Protein content of rice seedling leaf tips from wild-type Hanhui1014 and the lses1 mutant (1 to 270 of 10290)

Leaf tip segments were cut from the second leaf from the top of field-grown rice seedlings at the six-leaf stage and harvested at the end of the night. The samples came from the indica restorer line Hanhui1014 and from lses1, a gamma-ray-induced mutant of it. lses1 carries a missense mutation in OsCKI1, a casein kinase I gene, and accumulates excess starch in its leaves and senesces early. This page pools both genotypes to describe what the leaf tissue contains.

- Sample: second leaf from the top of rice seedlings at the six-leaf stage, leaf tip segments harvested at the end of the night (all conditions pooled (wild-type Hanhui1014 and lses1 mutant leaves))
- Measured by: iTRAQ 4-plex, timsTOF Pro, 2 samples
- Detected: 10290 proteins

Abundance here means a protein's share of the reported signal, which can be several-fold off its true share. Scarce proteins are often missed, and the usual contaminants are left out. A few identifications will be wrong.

134P10.11 (Putative transketolase): 0.68%; A0A0E0HKI3 (transketolase): 0.68%; Q40628 (Carbonic anhydrase): 0.4%; O80422 (Carbonic anhydrase): 0.4%; Os01g0639900 (Carbonic anhydrase): 0.4%; OsI_03015 (Carbonic anhydrase): 0.4%; OsI_07554 (2-Cys peroxiredoxin BAS1, chloroplastic): 0.39%; BAS1 (2-Cys peroxiredoxin BAS1, chloroplastic): 0.39%; A0A0E0G7U2 (2-Cys peroxiredoxin BAS1, chloroplastic): 0.39%; Os01g0501800 (Os01g0501800 protein): 0.39%; OsI_02088 (33 kDa subunit of oxygen evolving system of photosystem II): 0.39%; A0A0E0FLT8 (33 kDa subunit of oxygen evolving system of photosystem II): 0.39%; OJ1528D07.7 (Glyceraldehyde-3-phosphate dehydrogenase): 0.37%; A0A0E0GG91 (Glyceraldehyde-3-phosphate dehydrogenase): 0.37%; OsI_09835 (Glyceraldehyde-3-phosphate dehydrogenase): 0.37%; OsI_17756 (Glutamine synthetase): 0.37%; OSIGBa0132E09-OSIGBa0108L24.11 (Glutamine synthetase): 0.37%; GLN2 (Glutamine synthetase, chloroplastic): 0.37%.
A0A0E0H6Y4 (Glutamine synthetase): 0.37%; psaA (Photosystem I P700 chlorophyll a apoprotein A1): 0.33%; OSJNBb0075K12.35 (Putative PSI P700 apoprotein A1 from chromosome 10 chloroplast insertion): 0.33%; Os02g0698000 (Phosphoribulokinase): 0.33%; OsI_08574 (Phosphoribulokinase): 0.33%; A0A0E0GBN6 (Phosphoribulokinase): 0.33%; OsI_26177 (F-ATPase gamma subunit): 0.31%; OsI_23662 (Fructose-bisphosphate aldolase): 0.3%; C0J9Y2 (Fructose-bisphosphate aldolase): 0.3%; Os06g0608700 (Fructose-bisphosphate aldolase): 0.3%; B1370C05.18-1 (Os02g0101500 protein): 0.27%; psbC (Photosystem II CP43 reaction center protein): 0.26%; psbA (Photosystem II protein D1): 0.25%; OsJ_17967 (Uncharacterized protein): 0.24%; A0A0E0HC73 (Uncharacterized protein): 0.24%; B7ENR4 (Aminomethyltransferase): 0.23%; A0A0E0H666 (Aminomethyltransferase): 0.23%; Os04g0623800 (Aminomethyltransferase): 0.23%.
H0215F08.10 (Aminomethyltransferase): 0.23%; Os03g0738400 (Serine hydroxymethyltransferase): 0.23%; OSJNBa0057G07.17 (Serine hydroxymethyltransferase): 0.23%; OsI_13440 (Serine hydroxymethyltransferase): 0.23%; A0A0E0FHU0 (Serine hydroxymethyltransferase): 0.23%; A0A0E0FHU1 (Serine hydroxymethyltransferase): 0.23%; Os03g0267300 (Fructose-1,6-bisphosphatase, chloroplastic): 0.22%; A0A0E0GKD8 (Fructose-1,6-bisphosphatase, chloroplastic): 0.22%; OsI_10887 (Fructose-1,6-bisphosphatase, chloroplastic): 0.22%; OSJNBb0005J14.17 (Photosystem I P700 chlorophyll A apoprotein A2): 0.22%; psaB (Photosystem I P700 chlorophyll a apoprotein A2): 0.22%; OsI_26463 (Chlorophyll a-b binding protein chloroplastic): 0.22%; A0A0E0HRV7 (Chlorophyll a-b binding protein chloroplastic): 0.22%; OsJ_24721 (Chlorophyll a-b binding protein chloroplastic): 0.22%; Os07g0558400 (Chlorophyll a-b binding protein chloroplastic): 0.22%; tufA (Elongation factor Tu): 0.2%; OJ1126_D09.31-1 (Elongation factor Tu): 0.2%; A0A0E0G999 (Elongation factor Tu): 0.2%.
OsI_07899 (Elongation factor Tu): 0.2%; OSJNBb0033N16.5 (Os03g0712700 protein): 0.2%; Q7FSG3 (Phosphoglucomutase): 0.2%; A0A0E0IFU5 (Photosystem I reaction center subunit II, chloroplastic): 0.19%; Os08g0560900 (Chloroplast photosystem I reaction center subunit II-like protein): 0.19%; OsI_30281 (Photosystem I reaction center subunit II, chloroplastic): 0.19%; Os01g0978100 (Cysteine synthase): 0.18%; A0A0E0H8A3 (Peptidyl-prolyl cis-trans isomerase): 0.18%; OsI_18093 (Peptidyl-prolyl cis-trans isomerase): 0.18%; Os05g0103200 (Peptidyl-prolyl cis-trans isomerase): 0.18%; OsI_29783 (alanine--glyoxylate transaminase): 0.18%; Os08g0502700 (Os08g0502700 protein): 0.18%; Os03g0773800 (Malate dehydrogenase): 0.18%; A0A0E0GUE5 (malate dehydrogenase): 0.18%; A0A0E0GUE4 (malate dehydrogenase): 0.18%; OsI_13699 (Malate dehydrogenase): 0.18%; psbB (Photosystem II CP47 reaction center protein): 0.17%; Os04g0490800 (OSJNBa0076N16.12 protein): 0.17%.
OsI_16423 (phosphoglycolate phosphatase): 0.17%; OSIGBa0130B08.3 (OSIGBa0130B08.3 protein): 0.17%; A0A0E0J8W3 (RuBisCO large subunit-binding protein subunit alpha): 0.17%; OsI_37967 (Uncharacterized protein): 0.17%; LOC_Os12g17910 (60 kDa chaperonin alpha subunit): 0.17%; OsI_00389 (Triosephosphate isomerase, cytosolic): 0.16%; TPI (Triosephosphate isomerase, cytosolic): 0.16%; TPI1.1 (Triosephosphate isomerase): 0.16%; A0A218KL52 (Triosephosphate isomerase): 0.16%; rpl33 (50S ribosomal protein L33 chloroplastic): 0.16%; P0569E11.2-1 (Os09g0535000 protein): 0.16%; OsI_32171 (Uncharacterized protein): 0.16%; A0A0E0IMV7 (Triosephosphate isomerase): 0.16%; PRXIIE-2 (Peroxiredoxin-2E-2, chloroplastic): 0.15%; A0A0E0G369 (Glutaredoxin-dependent peroxiredoxin): 0.15%; OsI_06200 (Glutaredoxin-dependent peroxiredoxin): 0.15%; OsI_09291 (Aspartate aminotransferase): 0.15%; Q84V24 (Aspartate aminotransferase): 0.15%.
Os02g0797500 (Aspartate aminotransferase): 0.15%; A0A0E0GE32 (Aspartate aminotransferase): 0.15%; psaC (Photosystem I iron-sulfur center): 0.15%; A0A1L2JKK6 (Chlorophyll a-b binding protein chloroplastic): 0.15%; LOC_Os11g13890 (Chlorophyll a-b binding protein chloroplastic): 0.15%; Os06g0114000 (Os06g0114000 protein): 0.14%; A0A0E0HK09 (RuBisCO large subunit-binding protein subunit beta, chloroplastic): 0.14%; PPDK1 (Pyruvate, phosphate dikinase 1, chloroplastic): 0.14%; LOC_Os12g42980 (Cysteine synthase): 0.14%; OsI_39190 (Cysteine synthase): 0.14%; A0A0E0JCN9 (Cysteine synthase): 0.14%; Os12g0625000 (Cysteine synthase): 0.14%; EFTS (Elongation factor Ts mitochondrial): 0.14%; PETs (Polyprotein of EF-Ts, chloroplastic): 0.14%; OsJ_31897 (Malate dehydrogenase): 0.14%; Os10g0478200 (Malate dehydrogenase, cytoplasmic): 0.14%; A0A0E0IU06 (Malate dehydrogenase): 0.14%; Os07g0562700 (Chlorophyll a-b binding protein chloroplastic): 0.14%.
A0A0E0I2D0 (Chlorophyll a-b binding protein chloroplastic): 0.14%; OsI_26482 (Chlorophyll a-b binding protein chloroplastic): 0.14%; Os06g0729650 (Os06g0729650 protein): 0.13%; A0A0E0HVV2 (Photosystem II stability/assembly factor): 0.13%; OsI_24541 (Photosynthesis system II assembly factor Ycf48/Hcf136-like domain-containing protein): 0.13%; OsJ_22738 (Photosynthesis system II assembly factor Ycf48/Hcf136-like domain-containing protein): 0.13%; Os08g0440800 (Glyceraldehyde-3-phosphate dehydrogenase): 0.12%; OsI_29378 (NADP-dependent glyceraldehyde-3-phosphate dehydrogenase): 0.12%; A0A0E0ICI6 (NADP-dependent glyceraldehyde-3-phosphate dehydrogenase): 0.12%; A0A0E0GHL3 (Elongation factor 1-alpha): 0.12%; REFA1 (Elongation factor 1-alpha): 0.12%; OsI_10237 (Elongation factor 1-alpha): 0.12%; A0A1L2JKK1 (Elongation factor 1-alpha): 0.12%; LOC_Os03g08060 (Elongation factor 1-alpha): 0.12%; OsJ_33804 (Adenosylhomocysteinase): 0.12%; A0A0E0J1P0 (Adenosylhomocysteinase): 0.12%; Os11g0455500 (Adenosylhomocysteinase): 0.12%; OsI_35998 (Adenosylhomocysteinase): 0.12%.
ISPG (4-hydroxy-3-methylbut-2-en-1-yl diphosphate synthase (ferredoxin), chloroplastic): 0.12%; A0A0E0G9K5 (4-hydroxy-3-methylbut-2-en-1-yl diphosphate synthase (ferredoxin), chloroplastic): 0.12%; OsI_07973 (4-hydroxy-3-methylbut-2-en-1-yl diphosphate synthase (ferredoxin), chloroplastic): 0.12%; petC (Cytochrome b6-f complex iron-sulfur subunit, chloroplastic): 0.12%; A0A0E0I292 (Cytochrome b6-f complex iron-sulfur subunit): 0.12%; OsI_26450 (Cytochrome b6-f complex iron-sulfur subunit): 0.12%; OsI_12279 (Uncharacterized protein): 0.12%; A0A0E0J3H7 (Uncharacterized protein): 0.12%; Os03g0565200 (HAD-superfamily hydrolase subfamily IA variant 3 containing protein expressed): 0.12%; OJ1767_D02.15-2 (Os02g0768600 protein): 0.12%; A0A0E0GCE8 (inorganic diphosphatase): 0.12%; OsI_09082 (inorganic diphosphatase): 0.12%; Os02g0768600 (Os02g0768600 protein): 0.12%; A0A0E0HX62 (PDZ domain-containing protein): 0.11%; OsI_22755 (Chlorophyll a-b binding protein chloroplastic): 0.11%; Os06g0320500 (Chlorophyll a-b binding protein chloroplastic): 0.11%; A0A0E0G4Q9 (Chlorophyll a-b binding protein chloroplastic): 0.11%; Cab26 (Chlorophyll a-b binding protein chloroplastic): 0.11%.
PDIL1-1 (Protein disulfide isomerase-like 1-1): 0.11%; OsI_17267 (Thylakoid lumenal 29 kDa protein, chloroplastic): 0.11%; Os04g0602100 (Os04g0602100 protein): 0.11%; A0A0E0GUL1 ((S)-2-hydroxy-acid oxidase): 0.11%; A0A0E0GUL2 ((S)-2-hydroxy-acid oxidase): 0.11%; GLO1 (Glycolate oxidase 1): 0.11%; ADI1 (Ferredoxin-1, chloroplastic): 0.11%; A0A345YV62 (Ferredoxin): 0.11%; A0A0E0I6B3 (Ferredoxin): 0.11%; A0A0E0IFV1 (Superoxide dismutase): 0.11%; A0A0E0IKJ9 (Succinate--CoA ligase): 0.11%; OsI_08117 (Succinate--CoA ligase): 0.11%; S4TZU3 (Succinate--CoA ligase): 0.11%; Os02g0621700 (Succinate--CoA ligase [ADP-forming] subunit beta, mitochondrial): 0.11%; A4KC21 (UTP--glucose-1-phosphate uridylyltransferase): 0.11%; FTSH1 (ATP-dependent zinc metalloprotease FTSH 1, chloroplastic): 0.11%; A0A0E0HVR0 (AAA+ ATPase domain-containing protein): 0.11%; OsI_09267 (Cytosol aminopeptidase domain-containing protein): 0.11%.
A0A0E0GE00 (Cytosol aminopeptidase domain-containing protein): 0.11%; Os02g0794700 (Leucine aminopeptidase 2, chloroplastic): 0.11%; PETE (Plastocyanin, chloroplastic): 0.11%; A0A0E0HJH9 (Plastocyanin): 0.11%; A0A0E0IFV6 (malate dehydrogenase (NADP(+))): 0.1%; Os08g0562100 (Os08g0562100 protein): 0.1%; OsI_30287 (malate dehydrogenase (NADP(+))): 0.1%; AGPL1 (Glucose-1-phosphate adenylyltransferase large subunit 1, chloroplastic/amyloplastic): 0.1%; OsI_13419 (Glucose-1-phosphate adenylyltransferase): 0.1%; OJ1351_C05.128 (Aldo/keto reductase family-like protein): 0.1%; OsI_24865 (NADP-dependent oxidoreductase domain-containing protein): 0.1%; A0A0E0HWE6 (NADP-dependent oxidoreductase domain-containing protein): 0.1%; Os09g0481200 (Os09g0481200 protein): 0.099%; OsI_31789 (Photosystem I reaction center subunit V, chloroplastic): 0.099%; Os02g0750100 (Os02g0750100 protein): 0.097%; OsI_37718 (Thioredoxin domain-containing protein): 0.095%; TRXM (Thioredoxin M5, chloroplastic): 0.095%; A0A0E0J7K4 (Thioredoxin domain-containing protein): 0.095%.
A0A0E0HNX1 (Aldehyde dehydrogenase domain-containing protein): 0.093%; LOC_Os06g15990.1 (Aldehyde dehydrogenase): 0.093%; OsI_22484 (Aldehyde dehydrogenase domain-containing protein): 0.093%; Aldh2b (Aldehyde dehydrogenase ALDH2b): 0.093%; A0A0E0HMG6 (peptidylprolyl isomerase): 0.092%; Os08g0382400 (Os08g0382400 protein): 0.092%; OsJ_27139 (peptidylprolyl isomerase): 0.092%; OsI_29072 (peptidylprolyl isomerase): 0.092%; OsI_12597 (NADP-dependent oxidoreductase domain-containing protein): 0.091%; OsJ_11718 (NADP-dependent oxidoreductase domain-containing protein): 0.091%; OSJNBb0007E22.16 (Os03g0611200 protein): 0.091%; A0A0E0J2N7 (NADP-dependent oxidoreductase domain-containing protein): 0.091%; OsI_07017 (FAD-binding FR-type domain-containing protein): 0.09%; Os02g0328300 (Os02g0328300 protein): 0.09%; A0A0E0G5U5 (FAD-binding FR-type domain-containing protein): 0.09%; A0A0E0H1M1 (Chlorophyll a-b binding protein chloroplastic): 0.09%; Os04g0457000 (Chlorophyll a-b binding protein chloroplastic): 0.09%; OsI_16135 (Chlorophyll a-b binding protein chloroplastic): 0.09%.
A0A0E0H8N7 (GST N-terminal domain-containing protein): 0.088%; OsJ_26556 (ACT domain-containing protein ACR): 0.087%; Os08g0242700 (ACT domain-containing protein DS12, chloroplastic): 0.087%; A0A0E0I922 (ACT domain-containing protein ACR): 0.087%; OsI_027381 (ACT domain-containing protein DS12, chloroplastic): 0.087%; A0A0E0I921 (ACT domain-containing protein ACR): 0.087%; P0034A04.101-1 (Os07g0691200 protein): 0.086%; OsI_27428 (ATP-grasp domain-containing protein): 0.086%; Cyp2 (Peptidyl-prolyl cis-trans isomerase): 0.085%; Os02g0121300 (Peptidyl-prolyl cis-trans isomerase): 0.085%; CYP-1 (Peptidyl-prolyl cis-trans isomerase): 0.085%; OsI_05635 (Peptidyl-prolyl cis-trans isomerase): 0.085%; petB (Cytochrome b6): 0.084%; A0A0E0GKX8 (L-ascorbate peroxidase): 0.08%; APX1 (L-ascorbate peroxidase 1, cytosolic): 0.08%; A0A0E0G4W1 (lactoylglutathione lyase): 0.08%; Os04g0235600 (Os04g0235600 protein): 0.08%; OSJNBa0034L04.43 (ATPase I subunit): 0.08%.
atpF (ATP synthase subunit b chloroplastic): 0.08%; A0A0E0GPP9 (Mg-protoporphyrin IX chelatase): 0.078%; CHLI (Magnesium-chelatase subunit ChlI, chloroplastic): 0.078%; A0A0E0JCM8 (5-methyltetrahydropteroyltriglutamate--homocysteine S-methyltransferase): 0.077%; A0A0E0JCM7 (5-methyltetrahydropteroyltriglutamate--homocysteine S-methyltransferase): 0.077%; A0A0E0G4J6 (Protein THYLAKOID RHODANESE-LIKE, chloroplastic): 0.077%; TROL (Protein THYLAKOID RHODANESE-LIKE, chloroplastic): 0.077%; A0A0E0G388 (Lipoxygenase): 0.076%; A0A0E0J8K1 (Uncharacterized protein): 0.075%; LOC_Os12g14070 (70 kDa heat shock protein): 0.075%; OsI_37938 (Uncharacterized protein): 0.075%; OsJ_35701 (Uncharacterized protein): 0.075%; OsJ_09326 (Aconitate hydratase): 0.074%; Os03g0136900 (Aconitate hydratase): 0.074%; OsI_09921 (Aconitate hydratase): 0.074%; A0A0E0GGI0 (Aconitate hydratase): 0.074%; GLYI-11 (Lactoylglutathione lyase): 0.074%; OsI_28106 (lactoylglutathione lyase): 0.074%.
A0A0E0I823 (lactoylglutathione lyase): 0.074%; OsJ_26316 (lactoylglutathione lyase): 0.074%; Os09g0565200 (Os09g0565200 protein): 0.074%; OsI_32419 (RRM domain-containing protein): 0.074%; A6N0D0 (Chloroplast 28 kDa ribonucleoprotein): 0.074%; Os08g0359000 (Os08g0359000 protein): 0.073%; A0A0E0FTZ5 (Luminal-binding protein): 0.073%; BIP1 (Heat shock 70 kDa protein BIP1): 0.073%; OsI_05577 (Uncharacterized protein): 0.073%; A0A0E0I816 (Aconitate hydratase): 0.072%; H0219H12.1 (Glyceraldehyde-3-phosphate dehydrogenase): 0.072%; A0A0E0H1P0 (Glyceraldehyde-3-phosphate dehydrogenase): 0.072%; OsI_16160 (Glyceraldehyde-3-phosphate dehydrogenase): 0.072%; Os04g0459500 (Glyceraldehyde-3-phosphate dehydrogenase): 0.072%; OsI_13733 (Photosystem I reaction center subunit III): 0.071%; PSI-F (Photosystem-1 F subunit): 0.071%; OSJNBa0010I09.4 (Os03g0778100 protein): 0.071%; A0A0E0IT94 (Photosystem I reaction center subunit III): 0.071%.
GDCSH (Glycine cleavage system H protein, mitochondrial): 0.071%; A0A0E0IV19 (Glycine cleavage system H protein): 0.071%; PSBS1 (Photosystem II 22 kDa protein 1, chloroplastic): 0.07%; A0A0E0FWA1 (Photosystem II 22 kDa protein): 0.07%; A0A0E0G420 (NAD(P)-binding domain-containing protein): 0.067%; OsI_06478 (Uncharacterized protein): 0.067%; CATC (Catalase isozyme C): 0.067%; OsI_09857 (Catalase isozyme C): 0.067%; OsI_36693 (Plastid lipid-associated protein/fibrillin conserved domain-containing protein): 0.067%; OsI_012078 (Chlorophyll a-b binding protein, chloroplastic): 0.066%; RCABP89 (Chlorophyll a-b binding protein, chloroplastic): 0.066%; A0A0E0HFQ2 (Chlorophyll a-b binding protein chloroplastic): 0.066%; I3QD65 (Chlorophyll a-b binding protein chloroplastic): 0.066%; OsI_25975 (Thioredoxin-like protein CDSP32, chloroplastic): 0.066%; A0A0E0I0P4 (Thioredoxin-like protein CDSP32, chloroplastic): 0.066%; CDSP32 (Thioredoxin-like protein CDSP32, chloroplastic): 0.066%; Os09g0438700 (Chaperonin): 0.066%; ALDP (Fructose-bisphosphate aldolase, chloroplastic): 0.065%.

Transketolase is the most abundant protein, and other chloroplast enzymes of carbon fixation and regeneration (phosphoribulokinase, chloroplastic fructose-1,6-bisphosphatase, aldolase, glyceraldehyde-3-phosphate dehydrogenase) rank highly. They sit alongside carbonic anhydrase, 2-Cys peroxiredoxin and photosystem core and antenna proteins. Photorespiratory enzymes (aminomethyltransferase, serine hydroxymethyltransferase) and chloroplastic glutamine synthetase also rank highly, as expected for a C3 leaf. Many proteins appear several times under separate indica, japonica and wild rice (Oryza nivara) database entries, so neighbouring rows often describe the same protein.